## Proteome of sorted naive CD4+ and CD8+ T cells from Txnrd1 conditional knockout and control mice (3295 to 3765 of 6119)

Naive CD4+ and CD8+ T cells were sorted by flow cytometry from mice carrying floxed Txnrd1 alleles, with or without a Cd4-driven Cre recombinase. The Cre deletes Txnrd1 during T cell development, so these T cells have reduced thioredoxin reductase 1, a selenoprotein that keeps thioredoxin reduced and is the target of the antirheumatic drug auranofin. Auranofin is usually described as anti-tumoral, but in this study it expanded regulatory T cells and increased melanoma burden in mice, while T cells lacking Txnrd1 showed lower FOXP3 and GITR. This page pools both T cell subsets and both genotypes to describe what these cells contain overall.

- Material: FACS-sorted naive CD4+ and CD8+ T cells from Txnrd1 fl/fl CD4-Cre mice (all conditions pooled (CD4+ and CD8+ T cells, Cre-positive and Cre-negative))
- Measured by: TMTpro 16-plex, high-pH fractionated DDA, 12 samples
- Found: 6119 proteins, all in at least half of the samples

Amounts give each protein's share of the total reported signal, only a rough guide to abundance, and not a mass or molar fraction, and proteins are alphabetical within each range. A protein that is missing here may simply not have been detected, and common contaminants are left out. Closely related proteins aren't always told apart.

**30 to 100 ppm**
Abhd12 (Lysophosphatidylserine lipase ABHD12); Abracl (Costars family protein ABRACL); Acsf3 (Malonate--CoA ligase ACSF3, mitochondrial); Actbl2 (Beta-actin-like protein 2); Actr1b (Beta-centractin); Actr5 (Actin-related protein 5); Ahcyl2 (Putative adenosylhomocysteinase 3); Alg9 (Alpha-1,2-mannosyltransferase ALG9); Angel2 (Protein angel homolog 2); Ankrd10 (Ankyrin repeat domain-containing protein 10); Anxa4 (Annexin A4); Ap3m1 (AP-3 complex subunit mu-1); Apip (Methylthioribulose-1-phosphate dehydratase); Apoo (MICOS complex subunit Mic26); Arhgap26 (Rho GTPase-activating protein 26); Atad5 (ATPase family AAA domain-containing protein 5); Atp2b1 (Plasma membrane calcium-transporting ATPase 1); Atp2b3 (Calcium-transporting ATPase); Atp6v1e1 (V-type proton ATPase subunit E 1); Bckdha (2-oxoisovalerate dehydrogenase subunit alpha, mitochondrial); Bckdk (Branched-chain alpha-ketoacid dehydrogenase kinase); Brip1 (Fanconi anemia group J protein homolog); Brpf1 (Peregrin); Bud23 (18S rRNA (guanine-N(7))-methyltransferase); Ca2 (Carbonic anhydrase 2); Ccna2 (Cyclin-A2); Cd9 (CD9 antigen); Cdk17/Cdk16 (Cyclin-dependent kinase 17); Cdk5rap2 (CDK5 regulatory subunit-associated protein 2); Cep192 (Centrosomal protein 192).
Cep41 (Centrosomal protein of 41 kDa); Cep97 (Centrosomal protein of 97 kDa); Chek1 (Serine/threonine-protein kinase Chk1); Chmp2b (Charged multivesicular body protein 2b); Chmp5 (Charged multivesicular body protein 5); Clcc1 (Chloride channel CLIC-like protein 1); Clp1 (Polyribonucleotide 5'-hydroxyl-kinase Clp1); Cnot8 (CCR4-NOT transcription complex subunit 8); Colgalt1 (Procollagen galactosyltransferase 1); Cops7a (COP9 signalosome complex subunit 7a); Cript (Cysteine-rich PDZ-binding protein); Cytip (Cytohesin-interacting protein); Derpc (Decreased expression in renal and prostate cancer protein); Dffb (DNA fragmentation factor subunit beta); Dgcr8 (Microprocessor complex subunit DGCR8); Dis3l (DIS3-like exonuclease 1); Dnaaf10 (Dynein axonemal assembly factor 10); Dok2 (Docking protein 2); Dph5 (Diphthine methyl ester synthase); Dtd1 (D-aminoacyl-tRNA deacylase 1); Eif1ad (Probable RNA-binding protein EIF1AD); Eif4ebp2 (Eukaryotic translation initiation factor 4E-binding protein 2); Emc10 (ER membrane protein complex subunit 10); Emc4 (ER membrane protein complex subunit 4); Eml2 (Echinoderm microtubule-associated protein-like 2); Eml3 (Echinoderm microtubule-associated protein-like 3); Ercc4 (DNA repair endonuclease XPF); Fam162a (Protein FAM162A); Flot2 (Flotillin-2); Focad (Focadhesin).
Foxp1 (Forkhead box protein P1); Galnt12 (Polypeptide N-acetylgalactosaminyltransferase 12); Galt (Galactose-1-phosphate uridylyltransferase); Gfm2 (Ribosome-releasing factor 2, mitochondrial); Gga1 (ADP-ribosylation factor-binding protein GGA1); Glrx (Glutaredoxin-1); Gpalpp1 (GPALPP motifs-containing protein 1); Gripap1 (GRIP1-associated protein 1); Gtf2h1 (General transcription factor IIH subunit 1); Hagh (Hydroxyacylglutathione hydrolase, mitochondrial); Haus3 (HAUS augmin-like complex subunit 3); Hddc2 (5'-deoxynucleotidase HDDC2); Htra2 (Serine protease HTRA2, mitochondrial); Iscu (Iron-sulfur cluster assembly enzyme ISCU); Jmjd1c (Probable JmjC domain-containing histone demethylation protein 2C); Kdm1b (Lysine-specific histone demethylase 1B); Kdm6a (Lysine-specific demethylase 6A); Keap1 (Kelch-like ECH-associated protein 1); Kif23 (Kinesin-like protein KIF23); Klf13 (Krueppel-like factor 13); Klhdc4 (Kelch domain-containing protein 4); Kpna6 (Importin subunit alpha-7); Ksr1 (Kinase suppressor of Ras 1); Lars2 (Probable leucine--tRNA ligase, mitochondrial); Lemd3 (Inner nuclear membrane protein Man1); Limk2 (LIM domain kinase 2); Lyrm4 (LYR motif-containing protein 4); Mafk (Transcription factor MafK); Maip1 (m-AAA protease-interacting protein 1, mitochondrial); Mapk9 (Mitogen-activated protein kinase 9).
Mcat (Malonyl-CoA-acyl carrier protein transacylase, mitochondrial); Mcrip1 (Mapk-regulated corepressor-interacting protein 1); Med14 (Mediator of RNA polymerase II transcription subunit 14); Med16 (Mediator of RNA polymerase II transcription subunit 16); Med17 (Mediator of RNA polymerase II transcription subunit 17); Med22 (Mediator of RNA polymerase II transcription subunit 22); Med4 (Mediator of RNA polymerase II transcription subunit 4); Mettl1 (tRNA (guanine-N(7)-)-methyltransferase); Mettl16 (RNA N(6)-adenosine-methyltransferase METTL16); Mphosph6 (M-phase phosphoprotein 6); Mrpl10 (Large ribosomal subunit protein uL10m); Mrpl12 (Large ribosomal subunit protein bL12m); Mrpl53 (Large ribosomal subunit protein mL53); Mrps15 (Small ribosomal subunit protein uS15m); Mrps25 (Small ribosomal subunit protein mS25); Msh3 (DNA mismatch repair protein Msh3); Msl1 (Male-specific lethal 1 homolog); Mtch1 (Mitochondrial carrier homolog 1); Mtnd5 (NADH-ubiquinone oxidoreductase chain 5); Nabp1 (SOSS complex subunit B2); Nars2 (Asparaginyl-tRNA synthetase); Nedd1 (Protein NEDD1); Nemf (Ribosome quality control complex subunit NEMF); Nin (Ninein); Nkrf (NF-kappa-B-repressing factor); Nln (Neurolysin, mitochondrial); Ntan1 (Protein N-terminal asparagine amidohydrolase); Nusap1 (Nucleolar and spindle-associated protein 1); Oas1a (2'-5'-oligoadenylate synthase 1A); Os9 (Protein OS-9).
Padi2 (Protein-arginine deiminase type-2); Parp10 (Protein mono-ADP-ribosyltransferase PARP10); Parp2 (Poly [ADP-ribose] polymerase 2); Pdcd2 (Programmed cell death protein 2); Phf20l1 (PHD finger protein 20-like protein 1); Pik3r4 (Phosphoinositide 3-kinase regulatory subunit 4); Plcg2 (1-phosphatidylinositol 4,5-bisphosphate phosphodiesterase gamma-2); Pld4 (5'-3' exonuclease PLD4); Plekho2 (Pleckstrin homology domain-containing family O member 2); Polr2i (DNA-directed RNA polymerase II subunit RPB9); Pop4 (Ribonuclease P protein subunit p29); Ppm1f (Protein phosphatase 1F); Ppp1r8 (Nuclear inhibitor of protein phosphatase 1); Ppp3r1 (Calcineurin subunit B type 1); Psmg2 (Proteasome assembly chaperone 2); Psph (Phosphoserine phosphatase); Ptges2 (Prostaglandin E synthase 2); Ptpn22 (Tyrosine-protein phosphatase non-receptor type 22); Pycr3 (Pyrroline-5-carboxylate reductase 3); Rab11fip1 (Rab11 family-interacting protein 1); Rab24 (Ras-related protein Rab-24); Rab43 (Ras-related protein Rab-43); Rbmx2 (RNA-binding motif protein, X-linked 2); Rel (Proto-oncogene c-Rel); Riok1 (Serine/threonine-protein kinase RIO1); Rrp8 (Ribosomal RNA-processing protein 8); Rsrc1 (Serine/Arginine-related protein 53); S100a11 (Protein S100-A11); Scrn2 (Secernin-2); Sec11c (Signal peptidase complex catalytic subunit SEC11C).
Sel1l (Protein sel-1 homolog 1); Selenof (Selenoprotein F); Sirt2 (NAD-dependent protein deacetylase sirtuin-2); Slc2a3 (Solute carrier family 2, facilitated glucose transporter member 3); Slc7a5 (Large neutral amino acids transporter small subunit 1); Smarcd1 (SWI/SNF-related matrix-associated actin-dependent regulator of chromatin subfamily D member 1); Snap23 (Synaptosomal-associated protein 23); Spg21 (Maspardin); Spice1 (Spindle and centriole-associated protein 1); Sppl2a (Signal peptide peptidase-like 2A); Sptlc1 (Serine palmitoyltransferase 1); Stau1 (Double-stranded RNA-binding protein Staufen homolog 1); Surf1 (Surfeit locus protein 1); Taf6l (TAF6-like RNA polymerase II p300/CBP-associated factor-associated factor 65 kDa subunit 6L); Taf9 (Transcription initiation factor TFIID subunit 9); Tbcc (Tubulin-specific chaperone C); Thg1l (Probable tRNA(His) guanylyltransferase); Tia1 (Cytotoxic granule associated RNA binding protein TIA1); Timm23 (Mitochondrial import inner membrane translocase subunit Tim23); Tmlhe (Trimethyllysine dioxygenase, mitochondrial); Tmsb15l (Thymosin beta 15b like); Tp53rkb (EKC/KEOPS complex subunit Tp53rkb); Traf6 (TNF receptor-associated factor 6); Trappc3 (Trafficking protein particle complex subunit 3); Trim32 (E3 ubiquitin-protein ligase TRIM32); Trmt1 (tRNA (guanine(26)-N(2))-dimethyltransferase); Trpv2 (Transient receptor potential cation channel subfamily V member 2); Tsg101 (Tumor susceptibility gene 101 protein); Tut1 (Speckle targeted PIP5K1A-regulated poly(A) polymerase); Ubl4a (Ubiquitin-like protein 4A).
Ubp1 (Upstream-binding protein 1); Ufm1 (Ubiquitin-fold modifier 1); Usp25 (Ubiquitin carboxyl-terminal hydrolase 25); Usp34 (Ubiquitin carboxyl-terminal hydrolase 34); Utp3 (Something about silencing protein 10); Vamp3 (Vesicle-associated membrane protein 3); Vipas39 (Spermatogenesis-defective protein 39 homolog); Vps11 (Vacuolar protein sorting-associated protein 11 homolog); Vps18 (Vacuolar protein sorting-associated protein 18 homolog); Vps41 (Vacuolar protein sorting-associated protein 41 homolog); Vps4a (Vacuolar protein sorting-associated protein 4A); Vps72 (Vacuolar protein sorting-associated protein 72 homolog); Vrk2 (Serine/threonine-protein kinase VRK2); Wdfy4 (WD repeat- and FYVE domain-containing protein 4); Wls (Protein wntless homolog); Xpo4 (Exportin-4); Zbtb33 (Transcriptional regulator Kaiso); Zfc3h1 (Zinc finger, C3H1-type containing); Zfp512b (Zinc finger protein 512B); Zfp871 (Zinc finger protein 871); Zgpat (Zinc finger CCCH-type with G patch domain-containing protein); Znf281 (Zinc finger protein 281); Zzef1 (Zinc finger ZZ-type and EF-hand domain-containing protein 1).

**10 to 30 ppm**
Acot8 (Acyl-coenzyme A thioesterase 8); Adam10 (Disintegrin and metalloproteinase domain-containing protein 10); Aga (N(4)-(beta-N-acetylglucosaminyl)-L-asparaginase); Ahdc1 (Transcription factor Gibbin); Alg5 (Dolichyl-phosphate beta-glucosyltransferase); Ammecr1l (AMMECR1-like protein); Araf (Serine/threonine-protein kinase A-Raf); Arf5 (ADP-ribosylation factor 5); Arih2 (E3 ubiquitin-protein ligase ARIH2); Ascc1 (Activating signal cointegrator 1 complex subunit 1); Atp6ap1 (V-type proton ATPase subunit S1); Atp6ap2 (Renin receptor); Atp6v0a2 (V-type proton ATPase 116 kDa subunit a 2); Atp6v1d (V-type proton ATPase subunit D); Atp6v1g1 (V-type proton ATPase subunit G 1); Babam1 (BRISC and BRCA1-A complex member 1); Baiap2 (BAR/IMD domain-containing adapter protein 2); Bak1 (Bcl-2 homologous antagonist/killer); Bles03 (UPF0696 protein C11orf68 homolog); Bri3bp (BRI3-binding protein); C2cd5 (C2 domain-containing protein 5); Cand2 (Cullin-associated NEDD8-dissociated protein 2); Card11 (Caspase recruitment domain-containing protein 11); Casp8ap2 (CASP8-associated protein 2); Ccdc134 (Coiled-coil domain-containing protein 134); Ccm2 (Cerebral cavernous malformations protein 2 homolog); Ccnb1 (G2/mitotic-specific cyclin-B1); Cct6b (T-complex protein 1 subunit zeta-2); Cd3d (T-cell surface glycoprotein CD3 delta chain).
Cdc123 (Translation initiation factor eIF2 assembly protein); Cdk19 (Cyclin-dependent kinase 19); Cdk2ap1/Cdk2ap2 (Cyclin-dependent kinase 2-associated protein 1); Cep120 (Centrosomal protein of 120 kDa); Cers2 (Ceramide synthase 2); Chd1l (Chromodomain-helicase-DNA-binding protein 1-like); Chrac1 (Chromatin accessibility complex protein 1); Cirbp (Cold-inducible RNA-binding protein); Clptm1 (Putative lipid scramblase CLPTM1); Cmc1 (COX assembly mitochondrial protein homolog); Cnot9 (CCR4-NOT transcription complex subunit 9); Cnpy3 (Protein canopy homolog 3); Cog1 (Conserved oligomeric Golgi complex subunit 1); Commd3 (COMM domain-containing protein 3); Commd8 (COMM domain-containing protein 8); Csnk1d (Casein kinase I isoform delta); Cstf2t (Cleavage stimulation factor subunit 2 tau variant); Dcakd (Dephospho-CoA kinase domain-containing protein); Dcp1b (mRNA-decapping enzyme 1B); Dctn3 (Dynactin subunit 3); Dctpp1 (dCTP pyrophosphatase 1); Dcun1d5 (DCN1-like protein 5); Dda1 (DET1- and DDB1-associated protein 1); Ddb2 (DNA damage-binding protein 2); Ddi2 (Protein DDI1 homolog 2); Ddrgk1 (DDRGK domain-containing protein 1); Ddx49 (Probable ATP-dependent RNA helicase DDX49); Dennd1a (DENN domain-containing protein 1A); Dennd1c (DENN domain-containing protein 1C).
Dennd4b (DENN domain-containing protein 4B); Dgke (Diacylglycerol kinase epsilon); Dhrs7 (Dehydrogenase/reductase SDR family member 7); Dmap1 (DNA methyltransferase 1-associated protein 1); Dna2 (DNA replication ATP-dependent helicase/nuclease DNA2); Dnm3 (Dynamin-3); Dsn1 (Kinetochore-associated protein DSN1 homolog); E2f4 (Transcription factor E2F4); Eef1e1 (Eukaryotic translation elongation factor 1 epsilon-1); Ehd1 (EH domain-containing protein 1); Ehd4 (EH domain-containing protein 4); Elk4 (ETS domain-containing protein Elk-4); Elp4 (Elongator complex protein 4); Endog (Endonuclease G, mitochondrial); Enpp4 (Bis(5'-adenosyl)-triphosphatase enpp4); Ercc2 (General transcription and DNA repair factor IIH helicase subunit XPD); Ergic3 (Endoplasmic reticulum-Golgi intermediate compartment protein 3); Exoc1 (Exocyst complex component 1); Exoc3 (Exocyst complex component 3); Exoc7 (Exocyst complex component 7); Fads2 (Acyl-CoA 6-desaturase); Fahd1 (Oxaloacetate tautomerase FAHD1, mitochondrial); Fahd2a (Oxaloacetate tautomerase Fahd2a, mitochondrial); Gadd45gip1 (Large ribosomal subunit protein mL64); Galm (Galactose mutarotase); Gcdh (Glutaryl-CoA dehydrogenase, mitochondrial); Gcfc2 (Intron Large complex component GCFC2); Gfer (FAD-linked sulfhydryl oxidase ALR); Ggct (Gamma-glutamylcyclotransferase).
Gimap8 (GTPase IMAP family member 8); Git1 (ARF GTPase-activating protein GIT1); Gle1 (mRNA export factor GLE1); Gmeb2 (Glucocorticoid modulatory element-binding protein 2); Gmppb (Mannose-1-phosphate guanylyltransferase catalytic subunit beta); Gnl3l (Guanine nucleotide-binding protein-like 3-like protein); Gphn (Gephyrin); Gtf2a2 (Transcription initiation factor IIA subunit 2); H2-T23 (H-2 class I histocompatibility antigen, D-37 alpha chain); Haus6 (HAUS augmin-like complex, subunit 6); Hcfc2 (Host cell factor 2); Heatr3 (HEAT repeat-containing protein 3); Hmgb3 (High mobility group protein B3); Hmgn1 (Non-histone chromosomal protein HMG-14); Hook3 (Protein Hook homolog 3); Hsd17b8 ((3R)-3-hydroxyacyl-CoA dehydrogenase); Htatip2 (Protein HTATIP2); Iigp1 (Interferon-inducible GTPase 1); Il2ra (Interleukin-2 receptor subunit alpha); Inpp4b (Type II inositol 3,4-bisphosphate 4-phosphatase); Inpp5k (Inositol polyphosphate 5-phosphatase K); Ints5 (Integrator complex subunit 5); Itch (E3 ubiquitin-protein ligase Itchy); Ivns1abp (Influenza virus NS1A-binding protein homolog); Kansl3 (KAT8 regulatory NSL complex subunit 3); Kat5 (Histone acetyltransferase KAT5); Kctd12 (BTB/POZ domain-containing protein KCTD12); Kdm3a (Lysine-specific demethylase 3A); Leng8 (Leukocyte receptor cluster member 8 homolog).
Lgals3 (Galectin-3); Lman2l (VIP36-like protein); Lrch1 (Leucine-rich repeat and calponin homology domain-containing protein 1); Lrpap1 (Alpha-2-macroglobulin receptor-associated protein); Lyn (Tyrosine-protein kinase Lyn); Max (Protein max); Mbp (Myelin basic protein); Mcl1 (Induced myeloid leukemia cell differentiation protein Mcl-1 homolog); Mdm1 (Nuclear protein MDM1); Med8 (Mediator of RNA polymerase II transcription subunit 8); Mettl14 (N(6)-adenosine-methyltransferase non-catalytic subunit METTL14); Mfn2 (Mitofusin-2); Mfsd10 (Major facilitator superfamily domain-containing protein 10); Mitd1 (MIT domain-containing protein 1); Mix23 (Protein MIX23); Mmtag2 (Multiple myeloma tumor-associated protein 2 homolog); Mocs3 (Adenylyltransferase and sulfurtransferase MOCS3); Morf4l2 (Mortality factor 4-like protein 2); Mprip (Myosin phosphatase Rho-interacting protein); Mrpl18 (Large ribosomal subunit protein uL18m); Mrpl28 (Large ribosomal subunit protein bL28m); Mrpl33 (Large ribosomal subunit protein bL33m); Mrpl46 (Large ribosomal subunit protein mL46); Mrpl50 (Large ribosomal subunit protein mL50); Mrpl51 (Large ribosomal subunit protein mL51); Mrps18b (Small ribosomal subunit protein mS40); Msto1 (Protein misato homolog 1); Mtmr12 (Myotubularin-related protein 12); Mtr (Methionine synthase).
Naa35 (N-alpha-acetyltransferase 35, NatC auxiliary subunit); Nadk2 (NAD kinase 2, mitochondrial); Naga (Alpha-N-acetylgalactosaminidase); Nbn (Nibrin); Ncstn (Nicastrin); Ndufaf1 (Complex I intermediate-associated protein 30, mitochondrial); Nemp1 (Nuclear envelope integral membrane protein 1); Nlrx1 (NLR family member X1); Nme7 (Nucleoside diphosphate kinase homolog 7); Nrde2 (Nuclear exosome regulator NRDE2); Nsmce4a (Non-structural maintenance of chromosomes element 4); Oard1 (ADP-ribose glycohydrolase OARD1); Oas3 (2'-5'-oligoadenylate synthase 3); Orc1 (Origin recognition complex subunit 1); Orc2 (Origin recognition complex subunit 2); Orc3 (Origin recognition complex subunit 3); Pccb (Propionyl-CoA carboxylase beta chain, mitochondrial); Pecam1 (Platelet endothelial cell adhesion molecule); Pex14 (Peroxisomal membrane protein PEX14); Pfkfb3 (6-phosphofructo-2-kinase/fructose-2, 6-biphosphatase 3 splice variant 1); Plaat3 (Phospholipase A and acyltransferase 3); Plcl2 (Inactive phospholipase C-like protein 2); Pole2 (DNA polymerase epsilon subunit 2); Polr1g (DNA-directed RNA polymerase I subunit RPA34); Polr2d (DNA-directed RNA polymerase II subunit RPB4); Polr3a (DNA-directed RNA polymerase); Pon3 (Serum paraoxonase/lactonase 3); Ppm1a (Protein phosphatase 1A); Ppox (Protoporphyrinogen oxidase).
Ppp1cc (Serine/threonine-protein phosphatase PP1-gamma catalytic subunit); Prkab1 (5'-AMP-activated protein kinase subunit beta-1); Prkx (cAMP-dependent protein kinase catalytic subunit PRKX); Prorsd1 (Prolyl-tRNA synthetase associated domain-containing protein 1); Prr14 (Proline-rich protein 14); Psmf1 (Proteasome inhibitor PI31 subunit); Ptp4a2 (Protein tyrosine phosphatase type IVA 2); Rab9a (Ras-related protein Rab-9A); Rabep1 (Rab GTPase-binding effector protein 1); Rad51ap1 (RAD51-associated protein 1); Rbbp9 (Serine hydrolase RBBP9); Rbm15b (Putative RNA-binding protein 15B); Rcn1 (Reticulocalbin-1); Rhof (Rho-related GTP-binding protein RhoF); Riok2 (Serine/threonine-protein kinase RIO2); Rnf114 (E3 ubiquitin-protein ligase RNF114); Rnf126 (E3 ubiquitin-protein ligase RNF126); Rorc (Nuclear receptor ROR-gamma); Rpp40 (Ribonuclease P protein subunit p40); Rps6kb1 (Ribosomal protein S6 kinase beta-1); Sap30l (Histone deacetylase complex subunit SAP30L); Scamp4 (Secretory carrier-associated membrane protein 4); Sco2 (Protein SCO2 homolog, mitochondrial); Scyl1 (N-terminal kinase-like protein); Sema4a (Semaphorin-4A); Sh2d2a (SH2 domain-containing protein 2A); Siae (Sialate O-acetylesterase); Siglec1 (Sialoadhesin); Sin3b (Paired amphipathic helix protein Sin3b).
Skic2 (Superkiller complex protein 2); Slc16a1 (Monocarboxylate transporter 1); Slc25a46 (Mitochondrial outer membrane protein SLC25A46); Slc25a51 (Mitochondrial nicotinamide adenine dinucleotide transporter SLC25A51); Slc27a4 (Long-chain fatty acid transport protein 4); Slirp (SRA stem-loop-interacting RNA-binding protein, mitochondrial); Snx17 (Sorting nexin-17); Sp140 (Sp140 nuclear body protein); Spats2 (Spermatogenesis-associated serine-rich protein 2); Spcs1 (Signal peptidase complex subunit 1); Spryd4 (SPRY domain-containing protein 4); Srgap2 (SLIT-ROBO Rho GTPase-activating protein 2); Ssbp1 (Single-stranded DNA-binding protein, mitochondrial); Stam (Signal transducing adapter molecule 1); Stambpl1 (AMSH-like protease); Stn1 (CST complex subunit STN1); Sts (Steryl-sulfatase); Stx12 (Syntaxin-12); Stxbp5 (Syntaxin-binding protein 5); Tacc1 (Transforming acidic coiled-coil-containing protein 1); Tada1 (Transcriptional adapter 1); Tada3 (Transcriptional adapter 3); Taf5l (TAF5-like RNA polymerase II p300/CBP-associated factor-associated factor 65 kDa subunit 5L); Tarbp1 (tRNA (guanosine(18)-2'-O)-methyltransferase TARBP1); Tbc1d9b (TBC1 domain family member 9B); Tdp2 (Tyrosyl-DNA phosphodiesterase 2); Tex30 (Testis-expressed protein 30); Thap11 (THAP domain-containing protein 11); Thap12 (52 kDa repressor of the inhibitor of the protein kinase).
Timm10 (Mitochondrial import inner membrane translocase subunit Tim10); Timm17b (Mitochondrial import inner membrane translocase subunit Tim17-B); Tkfc (Triokinase/FMN cyclase); Tmed5 (Transmembrane emp24 domain-containing protein 5); Tmem263 (Transmembrane protein 263); Tnrc6b (Trinucleotide repeat-containing gene 6B protein); Toe1 (Target of EGR1 protein 1); Tpd52 (Tumor protein D52); Trappc2l (Trafficking protein particle complex subunit 2-like protein); Trappc4 (Trafficking protein particle complex subunit 4); Trim27 (Zinc finger protein RFP); Trim30a (Tripartite motif-containing protein 30A); Trip11 (Thyroid hormone receptor interactor 11); Trmt11 (tRNA (guanine(10)-N(2))-methyltransferase TRMT11); Ttpal (Alpha-tocopherol transfer protein-like); Txn2 (Thioredoxin, mitochondrial); Uap1l1 (UDP-N-acetylhexosamine pyrophosphorylase-like protein 1); Ube2a (Ubiquitin-conjugating enzyme E2 A); Ube2j1 (Ubiquitin-conjugating enzyme E2 J1); Ube2r2 (Ubiquitin-conjugating enzyme E2 R2); Ubr1 (E3 ubiquitin-protein ligase UBR1); Ubxn6 (UBX domain-containing protein 6); Usf1 (Upstream stimulatory factor 1); Usp36 (Ubiquitin carboxyl-terminal hydrolase 36); Vma22 (Vacuolar ATPase assembly protein VMA22); Vps33a (Vacuolar protein sorting-associated protein 33A); Vti1b (Vesicle transport through interaction with t-SNAREs homolog 1B); Wdr89 (WD repeat-containing protein 89); Zc3h7b (Zinc finger CCCH type containing 7B).
Zfp362 (Zinc finger protein 362); Zfp644 (Zinc finger protein 644); Zfp91 (E3 ubiquitin-protein ligase ZFP91); Zfpl1 (Zinc finger protein-like 1); Zhx2 (Zinc fingers and homeoboxes protein 2); Znf326 (DBIRD complex subunit ZNF326); Znf706 (Zinc finger protein 706).